**Glycine max LOC100805960 (Elongation factor Tu) [I1JXC1]**

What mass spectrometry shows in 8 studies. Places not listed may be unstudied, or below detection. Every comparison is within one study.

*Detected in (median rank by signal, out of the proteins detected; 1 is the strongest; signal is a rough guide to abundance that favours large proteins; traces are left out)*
  leaf: no. 90 of 1800 (4 studies, 36 to 360)
  leaf (Glycine max with Tetranychus urticae): no. 80 of 840 (1 study)
  alternative protein food: no. 580 of 4300 (1 study)
  root: no. 740 of 5500 (1 study)
  radicle: no. 580 of 3100 (1 study)
  tempeh (microbial community with Glycine max): no. 510 of 1100 (1 study)
  tofu: no. 630 of 1300 (1 study)

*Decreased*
  low phosphate vs high phosphate — first trifoliate leaves of soybean (Williams 82) seedlings grown hydroponically — 1.6-fold (n=3)